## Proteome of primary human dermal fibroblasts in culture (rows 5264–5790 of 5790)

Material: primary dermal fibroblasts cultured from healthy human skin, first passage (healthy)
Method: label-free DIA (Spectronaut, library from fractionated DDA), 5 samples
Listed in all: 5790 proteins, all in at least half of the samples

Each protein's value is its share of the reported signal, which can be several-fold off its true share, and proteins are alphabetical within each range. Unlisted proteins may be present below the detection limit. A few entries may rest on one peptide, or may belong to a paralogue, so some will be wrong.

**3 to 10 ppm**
ACBD5 (Acyl-CoA-binding domain-containing protein 5)
ACTR5 (Actin-related protein 5)
ADAMTSL1 (ADAMTS-like protein 1)
ADCY9 (Adenylate cyclase type 9)
AFG2B (ATPase family gene 2 protein homolog B)
AGAP1 (Arf-GAP with GTPase, ANK repeat and PH domain-containing protein 1)
AGFG2 (Arf-GAP domain and FG repeat-containing protein 2)
AGPAT3 (1-acyl-sn-glycerol-3-phosphate acyltransferase gamma)
AGPAT4 (1-acyl-sn-glycerol-3-phosphate acyltransferase delta)
AGPAT5 (1-acyl-sn-glycerol-3-phosphate acyltransferase epsilon)
AGRN (Agrin)
AHR (Aryl hydrocarbon receptor)
ALKBH4 (Alpha-ketoglutarate-dependent dioxygenase alkB homolog 4)
ANAPC15 (Anaphase-promoting complex subunit 15)
ANKIB1 (Ankyrin repeat and IBR domain-containing protein 1)
ANKS1A (Ankyrin repeat and SAM domain-containing protein 1A)
AP4B1 (AP-4 complex subunit beta-1)
AP5Z1 (AP-5 complex subunit zeta-1)
APTX (Aprataxin)
ARHGAP10 (Rho GTPase-activating protein 10)
ARHGAP23 (Rho GTPase-activating protein 23)
ARHGAP26 (Rho GTPase-activating protein 26)
ARHGEF11 (Rho guanine nucleotide exchange factor 11)
ARID5B (AT-rich interactive domain-containing protein 5B)
ARIH2 (E3 ubiquitin-protein ligase ARIH2)
ARL10 (ADP-ribosylation factor-like protein 10)
ARL15 (ADP-ribosylation factor-like protein 15)
ARL6 (ADP-ribosylation factor-like protein 6)
ARLN (Sarcoplasmic/endoplasmic reticulum calcium ATPase regulator ARLN)
ARNT (Aryl hydrocarbon receptor nuclear translocator)
ARSK (Arylsulfatase K)
ASXL2 (Putative Polycomb group protein ASXL2)
ATG2B (Autophagy-related protein 2 homolog B)
ATM (Serine-protein kinase ATM)
ATP6V0A2 (V-type proton ATPase 116 kDa subunit a 2)
ATP9A (Probable phospholipid-transporting ATPase IIA)
ATRN (Attractin)
AURKB (Aurora kinase B)
B4GALT7 (Beta-1,4-galactosyltransferase 7)
BAZ2A (Bromodomain adjacent to zinc finger domain protein 2A)
BBS2 (BBSome complex member BBS2)
BCR (Breakpoint cluster region protein)
BIRC6 (Dual E2 ubiquitin-conjugating enzyme/E3 ubiquitin-protein ligase BIRC6)
BLOC1S4 (Biogenesis of lysosome-related organelles complex 1 subunit 4)
BPTF (Nucleosome-remodeling factor subunit BPTF)
BRD1 (Bromodomain-containing protein 1)
BRD3 (Bromodomain-containing protein 3)
BUD13 (BUD13 homolog)
C11orf54 (Ester hydrolase C11orf54)
C15orf40 (UPF0235 protein C15orf40)
C6orf89 (Bombesin receptor-activated protein C6orf89)
CA12 (Carbonic anhydrase 12)
CACNB3 (Voltage-dependent L-type calcium channel subunit beta-3)
CAMK4 (Calcium/calmodulin-dependent protein kinase type IV)
CARD9 (Caspase recruitment domain-containing protein 9)
CCDC186 (Coiled-coil domain-containing protein 186)
CD40 (Tumor necrosis factor receptor superfamily member 5)
CD46 (Membrane cofactor protein)
CD58 (Lymphocyte function-associated antigen 3)
CDK16 (Cyclin-dependent kinase 16)
CENPC (Centromere protein C)
CEP350 (Centrosome-associated protein 350)
CEP43 (Centrosomal protein 43)
CEPT1 (Choline/ethanolaminephosphotransferase 1)
CFAP410 (Cilia- and flagella-associated protein 410)
CHD3 (Chromodomain-helicase-DNA-binding protein 3)
CHTF18 (Chromosome transmission fidelity protein 18 homolog)
CIT (Citron Rho-interacting kinase)
CIZ1 (Cip1-interacting zinc finger protein)
CLEC3B (Tetranectin)
CLN6 (Ceroid-lipofuscinosis neuronal protein 6)
CNOT6L (CCR4-NOT transcription complex subunit 6-like)
CNTN3 (Contactin-3)
CNTRL (Centriolin)
COL14A1 (Collagen alpha-1(XIV) chain)
COL15A1 (Collagen alpha-1(XV) chain)
COL5A3 (Collagen alpha-3(V) chain)
COX15 (Heme A synthase COX15)
COX18 (Cytochrome c oxidase assembly protein COX18, mitochondrial)
COX19 (Cytochrome c oxidase assembly protein COX19)
CRADD (Death domain-containing protein CRADD)
CREB3L1 (Cyclic AMP-responsive element-binding protein 3-like protein 1)
CSTF2T (Cleavage stimulation factor subunit 2 tau variant)
CUX1 (Homeobox protein cut-like 1)
CXXC1 (CXXC-type zinc finger protein 1)
CYB5D2 (Neuferricin)
CYP27A1 (Sterol 26-hydroxylase, mitochondrial)
CYP2U1 (Cytochrome P450 2U1)
DAB2IP (Disabled homolog 2-interacting protein)
DAGLB (Diacylglycerol lipase-beta)
DCP1A (mRNA-decapping enzyme 1A)
DDHD2 (Triacylglycerol hydrolase DDHD2)
DDX19B (ATP-dependent RNA helicase DDX19B)
DHRSX (Polyprenol dehydrogenase)
DHX40 (Probable ATP-dependent RNA helicase DHX40)
DLG5 (Disks large homolog 5)
DMD (Dystrophin)
DNAAF10 (Dynein axonemal assembly factor 10)
DNTTIP1 (Deoxynucleotidyltransferase terminal-interacting protein 1)
DOCK11 (Dedicator of cytokinesis protein 11)
DOK3 (Docking protein 3)
DOP1B (Protein DOP1B)
DPF3 (Zinc finger protein DPF3)
DUSP11 (RNA/RNP complex-1-interacting phosphatase)
DVL1 (Segment polarity protein dishevelled homolog DVL-1)
E2F4 (Transcription factor E2F4)
ECD (Protein ecdysoneless homolog)
EED (Polycomb protein EED)
EFS (Embryonal Fyn-associated substrate)
ELF1 (ETS-related transcription factor Elf-1)
ELP6 (Elongator complex protein 6)
ENGASE (Cytosolic endo-beta-N-acetylglucosaminidase)
ENPP4 (Bis(5'-adenosyl)-triphosphatase ENPP4)
EPB41L1 (Band 4.1-like protein 1)
ERCC1 (DNA excision repair protein ERCC-1)
ERCC5 (DNA excision repair protein ERCC-5)
EXOG (Nuclease EXOG, mitochondrial)
FAM168A (Protein FAM168A)
FAM210A (Protein FAM210A)
FAM83D (Protein FAM83D)
FBH1 (F-box DNA helicase 1)
FBXL8 (F-box/LRR-repeat protein 8)
FCF1 (rRNA-processing protein FCF1 homolog)
FER (Tyrosine-protein kinase Fer)
FERMT3 (Fermitin family homolog 3)
FGFR1OP2 (FGFR1 oncogene partner 2)
FHIP1B (FHF complex subunit HOOK-interacting protein 1B)
FIG4 (Polyphosphoinositide phosphatase)
FIP1L1 (Pre-mRNA 3'-end-processing factor FIP1)
FOCAD
FOXP1 (Forkhead box protein P1)
FZD6 (Frizzled-6)
GANC (Neutral alpha-glucosidase C)
GAS2L1 (Growth arrest specific 2 like 1)
GATAD1 (GATA zinc finger domain-containing protein 1)
GATB (Glutamyl-tRNA(Gln) amidotransferase subunit B, mitochondrial)
GBP2 (Guanylate-binding protein 2)
GGACT (Gamma-glutamylaminecyclotransferase)
GGT7 (Glutathione hydrolase 7)
GINS2 (DNA replication complex GINS protein PSF2)
GLI3 (Transcriptional activator GLI3)
GMPR (GMP reductase 1)
GNA12 (Guanine nucleotide-binding protein subunit alpha-12)
GPATCH4 (G patch domain-containing protein 4)
GPD1L (Glycerol-3-phosphate dehydrogenase 1-like protein)
GRAMD2B (GRAM domain-containing protein 2B)
GRAMD4 (GRAM domain-containing protein 4)
GRB10 (Growth factor receptor-bound protein 10)
GREM2 (Gremlin-2)
GRID2 (Glutamate receptor ionotropic, delta-2)
GSTCD (Glutathione S-transferase C-terminal domain-containing protein)
GTF2E2 (Transcription initiation factor IIE subunit beta)
GTF2H1 (General transcription factor IIH subunit 1)
GTF2H4 (General transcription factor IIH subunit 4)
GTF3C2 (General transcription factor 3C polypeptide 2)
GTPBP10 (GTP-binding protein 10)
H1-1 (Histone H1.1)
HAUS6 (HAUS augmin-like complex subunit 6)
HEATR5A (HEAT repeat-containing protein 5A)
HELZ2 (3'-5' exoribonuclease HELZ2)
HINT3 (Adenosine 5'-monophosphoramidase HINT3)
HIVEP2 (Transcription factor HIVEP2)
HLCS (Biotin--protein ligase)
HMGN1 (Non-histone chromosomal protein HMG-14)
HMGN2 (Non-histone chromosomal protein HMG-17)
HNMT (Histamine N-methyltransferase)
HPS5 (BLOC-2 complex member HPS5)
HSD17B7 (3-keto-steroid reductase/17-beta-hydroxysteroid dehydrogenase 7)
HSPA12B (Heat shock 70 kDa protein 12B)
HVCN1 (Voltage-gated hydrogen channel 1)
ICAM1 (Intercellular adhesion molecule 1)
ID1 (DNA-binding protein inhibitor ID-1)
IFT122 (Intraflagellar transport protein 122 homolog)
IFT74 (Intraflagellar transport protein 74 homolog)
IGFBP5 (Insulin-like growth factor-binding protein 5)
INIP (SOSS complex subunit C)
INPP4B (Inositol polyphosphate-4-phosphatase type II B)
INPP5F (Phosphatidylinositide phosphatase SAC2)
INPP5K (Inositol polyphosphate 5-phosphatase K)
INS (Insulin)
INTS8 (Integrator complex subunit 8)
IREB2 (Iron-responsive element-binding protein 2)
ITGA4 (Integrin alpha-4)
ITGBL1 (Integrin beta-like protein 1)
ITM2C (Integral membrane protein 2C)
ITPRID2 (Protein ITPRID2)
KAT7 (Histone acetyltransferase KAT7)
KDM1B (Lysine-specific histone demethylase 2)
KDM4A (Lysine-specific demethylase 4A)
KIAA0319L (Dyslexia-associated protein KIAA0319-like protein)
KIAA0930 (Uncharacterized protein KIAA0930)
KIAA1191 (Putative monooxygenase p33MONOX)
KIAA1217 (Sickle tail protein homolog)
KIF21A (Kinesin-like protein KIF21A)
KIF22 (Kinesin-like protein KIF22)
KIF2C (Kinesin-like protein KIF2C)
KIF7 (Kinesin-like protein KIF7)
KRIT1 (Krev interaction trapped protein 1)
KSR1 (Kinase suppressor of Ras 1)
L2HGDH (L-2-hydroxyglutarate dehydrogenase, mitochondrial)
LIMS2 (LIM and senescent cell antigen-like-containing domain protein 2)
LMF1 (Lipase maturation factor 1)
LONP2 (Lon protease homolog 2, peroxisomal)
LRIF1 (Ligand-dependent nuclear receptor-interacting factor 1)
LRRC14 (Leucine-rich repeat-containing protein 14)
LRRC32 (Transforming growth factor beta activator LRRC32)
LRRC41 (Leucine-rich repeat-containing protein 41)
LRRC8E (Volume-regulated anion channel subunit LRRC8E)
LTBP1 (Latent-transforming growth factor beta-binding protein 1)
LTBP3 (Latent-transforming growth factor beta-binding protein 3)
MACO1 (Macoilin)
MADD (MAP kinase-activating death domain protein)
MAN2C1 (Alpha-mannosidase 2C1)
MANBA (Beta-mannosidase)
MANBAL (Protein MANBAL)
MASP1 (Mannan-binding lectin serine protease 1)
MEAF6 (Chromatin modification-related protein MEAF6)
MED22 (Mediator of RNA polymerase II transcription subunit 22)
MEF2D (Myocyte-specific enhancer factor 2D)
MICU1 (Calcium uptake protein 1, mitochondrial)
MIDEAS (Mitotic deacetylase associated SANT domain protein)
MIF4GD (MIF4G domain-containing protein)
MNT (Max-binding protein MNT)
MON1B (Vacuolar fusion protein MON1 homolog B)
MORC2 (ATPase MORC2)
MRM3 (rRNA methyltransferase 3, mitochondrial)
MRTFB (Myocardin-related transcription factor B)
MSI2 (RNA-binding protein Musashi homolog 2)
MT-CO3 (Cytochrome c oxidase subunit 3)
MTERF3 (Transcription termination factor 3, mitochondrial)
MTFMT (Methionyl-tRNA formyltransferase, mitochondrial)
MTG1 (Mitochondrial ribosome-associated GTPase 1)
MTIF2 (Translation initiation factor IF-2, mitochondrial)
MTM1 (Myotubularin)
MTMR12 (Myotubularin-related protein 12)
MTX3 (Metaxin-3)
MX1 (Interferon-induced GTP-binding protein Mx1)
MYO10 (Unconventional myosin-X)
MYO19 (Unconventional myosin-XIX)
NADSYN1 (Glutamine-dependent NAD(+) synthetase)
NAP1L5 (Nucleosome assembly protein 1-like 5)
NCKIPSD (NCK-interacting protein with SH3 domain)
NDFIP2 (NEDD4 family-interacting protein 2)
NEMP1 (Nuclear envelope integral membrane protein 1)
NEPRO (Nucleolus and neural progenitor protein)
NF1 (Neurofibromin)
NID1 (Nidogen-1)
NID2 (Nidogen-2)
NKRF (NF-kappa-B-repressing factor)
NOL8 (Nucleolar protein 8)
NOMO1 (BOS complex subunit NOMO1)
NSMCE3 (Non-structural maintenance of chromosomes element 3 homolog)
NSRP1 (Nuclear speckle splicing regulatory protein 1)
OARD1 (ADP-ribose glycohydrolase OARD1)
OSBPL2 (Oxysterol-binding protein-related protein 2)
OXR1 (Oxidation resistance protein 1)
PACS2 (Phosphofurin acidic cluster sorting protein 2)
PANK2 (Pantothenate kinase 2, mitochondrial)
PARS2 (Probable proline--tRNA ligase, mitochondrial)
PEX3 (Peroxisomal biogenesis factor 3)
PGGT1B (Geranylgeranyl transferase type-1 subunit beta)
PHACTR4 (Phosphatase and actin regulator 4)
PHAF1 (Phagosome assembly factor 1)
PHC3 (Polyhomeotic-like protein 3)
PHF1 (PHD finger protein 1)
PHKB (Phosphorylase b kinase regulatory subunit beta)
PHLDA1 (Pleckstrin homology-like domain family A member 1)
PHYHD1 (Phytanoyl-CoA dioxygenase domain-containing protein 1)
PIAS1 (E3 SUMO-protein ligase PIAS1)
PIBF1 (Progesterone-induced-blocking factor 1)
PIK3C2A (Phosphatidylinositol 4-phosphate 3-kinase C2 domain-containing subunit alpha)
PIK3R1 (Phosphatidylinositol 3-kinase regulatory subunit alpha)
PLCB4 (1-phosphatidylinositol 4,5-bisphosphate phosphodiesterase beta-4)
PLEKHG4 (Puratrophin-1)
PLEKHM2 (Pleckstrin homology domain-containing family M member 2)
PLSCR1 (Phospholipid scramblase 1)
PLXNA2 (Plexin-A2)
PMF1 (Polyamine-modulated factor 1)
PNO1 (RNA-binding protein PNO1)
PNPLA8 (Calcium-independent phospholipase A2-gamma)
POLD3 (DNA polymerase delta subunit 3)
POLR3C (DNA-directed RNA polymerase III subunit RPC3)
POM121C (Nuclear envelope pore membrane protein POM 121C)
POMK (Protein O-mannose kinase)
PPL (Periplakin)
PPP2R5B (Serine/threonine-protein phosphatase 2A 56 kDa regulatory subunit beta isoform)
PPP3CC (Serine/threonine-protein phosphatase 2B catalytic subunit gamma isoform)
PRAG1 (Inactive tyrosine-protein kinase PRAG1)
PRMT9 (Protein arginine N-methyltransferase 9)
PRPF39 (Pre-mRNA-processing factor 39)
PRRX2 (Paired mesoderm homeobox protein 2)
PTDSS2 (Phosphatidylserine synthase 2)
PTPMT1 (Phosphatidylglycerophosphatase and protein-tyrosine phosphatase 1)
PTPRG (Receptor-type tyrosine-protein phosphatase gamma)
PTRH1 (Peptidyl-tRNA hydrolase)
PXMP2 (Peroxisomal membrane protein 2)
QSOX1 (Sulfhydryl oxidase 1)
RAB33B (Ras-related protein Rab-33B)
RAB3IL1 (Guanine nucleotide exchange factor for Rab-3A)
RAF1 (RAF proto-oncogene serine/threonine-protein kinase)
RAP2A (Ras-related protein Rap-2a)
RAPGEF1 (Rap guanine nucleotide exchange factor 1)
RCOR3 (REST corepressor 3)
REEP4 (Receptor expression-enhancing protein 4)
RIF1 (Telomere-associated protein RIF1)
RIOK2 (Serine/threonine-protein kinase RIO2)
RLIG1 (RNA ligase 1)
RMDN2 (Regulator of microtubule dynamics protein 2)
RMND5A (E3 ubiquitin-protein transferase RMND5A)
RNASEL (2-5A-dependent ribonuclease)
RNF11 (RING finger protein 11)
ROR2 (Tyrosine-protein kinase transmembrane receptor ROR2)
RPP14 (Ribonuclease P protein subunit p14)
RPP38 (Ribonuclease P protein subunit p38)
RPUSD2 (Pseudouridylate synthase RPUSD2)
RSBN1 (Lysine-specific demethylase 9)
RSRC1 (Serine/Arginine-related protein 53)
RTN4IP1 (NAD(P)H oxidoreductase RTN4IP1, mitochondrial)
RUNX3 (Runt-related transcription factor 3)
RXRA (Retinoic acid receptor RXR-alpha)
RXRB (Retinoic acid receptor RXR-beta)
RYBP (RING1 and YY1-binding protein)
SAMD4A (Protein Smaug homolog 1)
SAMD4B (Protein Smaug homolog 2)
SBF2 (Myotubularin-related protein 13)
SCD5 (Stearoyl-CoA desaturase 5)
SCLY (Selenocysteine lyase)
SDR39U1 (Epimerase family protein SDR39U1)
SEC11C (Signal peptidase complex catalytic subunit SEC11C)
SEMA3C (Semaphorin-3C)
SEPHS2 (Selenide, water dikinase 2)
SESTD1 (SEC14 domain and spectrin repeat-containing protein 1)
SETD1A (Histone-lysine N-methyltransferase SETD1A)
SETX (Probable helicase senataxin)
SH3PXD2A (SH3 and PX domain-containing protein 2A)
SHANK3 (SH3 and multiple ankyrin repeat domains protein 3)
SHCBP1 (SHC SH2 domain-binding protein 1)
SHKBP1 (SH3KBP1-binding protein 1)
SHROOM2 (Protein Shroom2)
SIK3 (Serine/threonine-protein kinase SIK3)
SIPA1L3 (Signal-induced proliferation-associated 1-like protein 3)
SLC1A3 (Excitatory amino acid transporter 1)
SLC29A1 (Equilibrative nucleoside transporter 1)
SLC36A1 (Proton-coupled amino acid transporter 1)
SLC39A10 (Zinc transporter ZIP10)
SLC8A1 (Sodium/calcium exchanger 1)
SLC9A1 (Sodium/hydrogen exchanger 1)
SLU7 (Pre-mRNA-splicing factor SLU7)
SMARCAD1 (SWI/SNF-related matrix-associated actin-dependent regulator of chromatin subfamily A containing DEAD/H box 1)
SMC5 (Structural maintenance of chromosomes protein 5)
SMC6 (Structural maintenance of chromosomes protein 6)
SMIM12 (Small integral membrane protein 12)
SMYD2 (N-lysine methyltransferase SMYD2)
SNUPN (Snurportin-1)
SNX21 (Sorting nexin-21)
SNX33 (Sorting nexin-33)
SPAG5 (Sperm-associated antigen 5)
SPEN (Msx2-interacting protein)
SPG11 (Spatacsin)
SPG7 (Mitochondrial inner membrane m-AAA protease component paraplegin)
SPIRE1 (Protein spire homolog 1)
SQLE (Squalene monooxygenase)
SRCAP (Helicase SRCAP)
SREK1IP1 (Protein SREK1IP1)
SRFBP1 (Serum response factor-binding protein 1)
ST7 (Suppressor of tumorigenicity 7 protein)
STC2 (Stanniocalcin-2)
STEEP1 (STING ER exit protein)
STK11IP (Serine/threonine-protein kinase 11-interacting protein)
STK16 (Serine/threonine-protein kinase 16)
STMP1/CEP85L (Short transmembrane mitochondrial protein 1)
STX18 (Syntaxin-18)
SUMO3 (Small ubiquitin-related modifier 3)
SV2A (Synaptic vesicle glycoprotein 2A)
SVIL (Supervillin)
SYNE2 (Nesprin-2)
TACC3 (Transforming acidic coiled-coil-containing protein 3)
TAF5 (Transcription initiation factor TFIID subunit 5)
TAF7 (Transcription initiation factor TFIID subunit 7)
TAF8 (Transcription initiation factor TFIID subunit 8)
TANGO6 (Transport and Golgi organization protein 6 homolog)
TANK (TRAF family member-associated NF-kappa-B activator)
TAPT1 (Transmembrane anterior posterior transformation protein 1 homolog)
TARBP1 (tRNA (guanosine(18)-2'-O)-methyltransferase TARBP1)
TBC1D22A (TBC1 domain family member 22A)
TBL1X (F-box-like/WD repeat-containing protein TBL1X)
TCEA3 (Transcription elongation factor A protein 3)
TCF20 (Transcription factor 20)
TEX2 (Testis-expressed protein 2)
TFDP1 (Transcription factor Dp-1)
THAP12 (52 kDa repressor of the inhibitor of the protein kinase)
THEM6 (Protein THEM6)
THNSL1 (Threonine synthase-like 1)
TIMM21 (Mitochondrial import inner membrane translocase subunit Tim21)
TLE1 (Transducin-like enhancer protein 1)
TLK1 (Serine/threonine-protein kinase tousled-like 1)
TMED8 (Protein TMED8)
TMEM175 (Endosomal/lysosomal proton channel TMEM175)
TMEM184C (Transmembrane protein 184C)
TMEM208 (Transmembrane protein 208)
TMEM231 (Transmembrane protein 231)
TMEM50A (Transmembrane protein 50A)
TMEM63B (Mechanosensitive cation channel TMEM63B)
TMEM9 (Proton-transporting V-type ATPase complex assembly regulator TMEM9)
TMPPE (Transmembrane protein with metallophosphoesterase domain)
TNFRSF12A (Tumor necrosis factor receptor superfamily member 12A)
TNIP1 (TNFAIP3-interacting protein 1)
TOM1L1 (TOM1-like protein 1)
TRAF3IP1 (TRAF3-interacting protein 1)
TRAF6 (TNF receptor-associated factor 6)
TRAPPC10 (Trafficking protein particle complex subunit 10)
TRAPPC5 (Trafficking protein particle complex subunit 5)
TRAPPC9 (Trafficking protein particle complex subunit 9)
TRHDE (Thyrotropin-releasing hormone-degrading ectoenzyme)
TRIM24 (Transcription intermediary factor 1-alpha)
TRIM38 (E3 ubiquitin-protein ligase TRIM38)
TRUB1 (Pseudouridylate synthase TRUB1)
TSC22D1 (TSC22 domain family protein 1)
TSTD1 (Thiosulfate:glutathione sulfurtransferase)
TUBGCP6 (Gamma-tubulin complex component 6)
TUT1 (Speckle targeted PIP5K1A-regulated poly(A) polymerase)
TXNDC11 (Thioredoxin domain-containing protein 11)
TXNIP (Thioredoxin-interacting protein)
TYK2 (Non-receptor tyrosine-protein kinase TYK2)
TYW5 (tRNA wybutosine-synthesizing protein 5)
UBL3 (Ubiquitin-like protein 3)
UBTD2 (Ubiquitin domain-containing protein 2)
UBXN2A (UBX domain-containing protein 2A)
UPF3A (Regulator of nonsense transcripts 3A)
URB2 (Unhealthy ribosome biogenesis protein 2 homolog)
URGCP (Up-regulator of cell proliferation)
USF2 (Upstream stimulatory factor 2)
USP12 (Ubiquitin carboxyl-terminal hydrolase 12)
USP34 (Ubiquitin carboxyl-terminal hydrolase 34)
USP36 (Ubiquitin carboxyl-terminal hydrolase 36)
UST (Uronyl 2-sulfotransferase)
UTP23 (rRNA-processing protein UTP23 homolog)
UVRAG (UV radiation resistance-associated gene protein)
VCAN (Versican core protein)
VEGFC (Vascular endothelial growth factor C)
VLDLR (Very low-density lipoprotein receptor)
VPS8 (Vacuolar protein sorting-associated protein 8 homolog)
VWA8 (von Willebrand factor A domain-containing protein 8)
WAC (WW domain-containing adapter protein with coiled-coil)
WDFY3 (WD repeat and FYVE domain-containing protein 3)
WDR3 (WD repeat-containing protein 3)
WDR45B (WD repeat domain phosphoinositide-interacting protein 3)
WLS (Protein wntless homolog)
WSB2 (WD repeat and SOCS box-containing protein 2)
WWC2 (Protein WWC2)
YAE1 (Protein YAE1 homolog)
ZCCHC24 (Zinc finger CCHC domain-containing protein 24)
ZCCHC3 (Zinc finger CCHC domain-containing protein 3)
ZCCHC9 (Zinc finger CCHC domain-containing protein 9)
ZEB2 (Zinc finger E-box-binding homeobox 2)
ZER1 (Protein zer-1 homolog)
ZFAND2B (AN1-type zinc finger protein 2B)
ZFAND6 (AN1-type zinc finger protein 6)
ZFX (Zinc finger X-chromosomal protein)
ZGPAT (Zinc finger CCCH-type with G patch domain-containing protein)
ZHX2 (Zinc fingers and homeoboxes protein 2)
ZKSCAN1 (Zinc finger protein with KRAB and SCAN domains 1)
ZMYM2 (Zinc finger MYM-type protein 2)
ZNF217 (Zinc finger protein 217)
ZNF24 (Zinc finger protein 24)
ZNF346 (Zinc finger protein 346)
ZNF516 (Zinc finger protein 516)
ZNF658B/ZNF658 (Zinc finger protein 658B)
ZNF773 (Zinc finger protein 773)

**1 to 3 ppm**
ADAM15 (Disintegrin and metalloproteinase domain-containing protein 15)
ADM (Pro-adrenomedullin)
ALG8 (Dolichyl pyrophosphate Glc1Man9GlcNAc2 alpha-1,3-glucosyltransferase)
ARFRP1 (ADP-ribosylation factor-related protein 1)
ARHGAP32 (Rho GTPase-activating protein 32)
ARHGEF10L (Rho guanine nucleotide exchange factor 10-like protein)
ARID4B (AT-rich interactive domain-containing protein 4B)
C18orf21 (UPF0711 protein C18orf21)
CA5B (Carbonic anhydrase 5B, mitochondrial)
CALHM5 (Calcium homeostasis modulator protein 5)
CCDC97 (Coiled-coil domain-containing protein 97)
CCM2 (Cerebral cavernous malformations 2 protein)
CD14 (Monocyte differentiation antigen CD14)
CDK5RAP1 (Mitochondrial tRNA methylthiotransferase CDK5RAP1)
COQ8A (Atypical kinase COQ8A, mitochondrial)
DCTN5 (Dynactin subunit 5)
DGKQ (Diacylglycerol kinase theta)
DIPK2A (Divergent protein kinase domain 2A)
DMXL2 (DmX-like protein 2)
DNAJB14 (DnaJ homolog subfamily B member 14)
DNM3 (Dynamin-3)
DSCC1 (Sister chromatid cohesion protein DCC1)
EVL (Ena/VASP-like protein)
FAM118B (Protein FAM118B)
FAT4 (Protocadherin Fat 4)
FRY (Protein furry homolog)
HECA (Headcase protein homolog)
HMGN5 (High mobility group nucleosome-binding domain-containing protein 5)
HRNR (Hornerin)
IGHMBP2 (DNA-binding protein SMUBP-2)
LRRC8D (Volume-regulated anion channel subunit LRRC8D)
LYST (Lysosomal-trafficking regulator)
MED6 (Mediator of RNA polymerase II transcription subunit 6)
MET (Hepatocyte growth factor receptor)
NCOA4 (Nuclear receptor coactivator 4)
NDST2 (Bifunctional heparan sulfate N-deacetylase/N-sulfotransferase 2)
PGS1 (CDP-diacylglycerol--glycerol-3-phosphate 3-phosphatidyltransferase, mitochondrial)
PISD (Phosphatidylserine decarboxylase proenzyme, mitochondrial)
PKP4 (Plakophilin-4)
PLAT (Tissue-type plasminogen activator)
PLAU (Urokinase-type plasminogen activator)
PLEK2 (Pleckstrin-2)
PNKD (Probable thioesterase PNKD)
PRADC1 (Protease-associated domain-containing protein 1)
RALBP1 (RalA-binding protein 1)
RNPC3 (RNA-binding region-containing protein 3)
RPUSD4 (Pseudouridylate synthase RPUSD4, mitochondrial)
SAMD11 (Sterile alpha motif domain-containing protein 11)
SLC25A19 (Mitochondrial thiamine pyrophosphate carrier)
SRD5A3 (Polyprenal reductase)
TMEM200A (Transmembrane protein 200A)
TTC33 (Tetratricopeptide repeat protein 33)
UBE3B (Ubiquitin-protein ligase E3B)
USP3 (Ubiquitin carboxyl-terminal hydrolase 3)
ZBED1 (E3 SUMO-protein ligase ZBED1)

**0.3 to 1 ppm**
DTWD1 (tRNA-uridine aminocarboxypropyltransferase 1)
LACC1 (Purine nucleoside phosphorylase LACC1)
LRRC1 (Leucine-rich repeat-containing protein 1)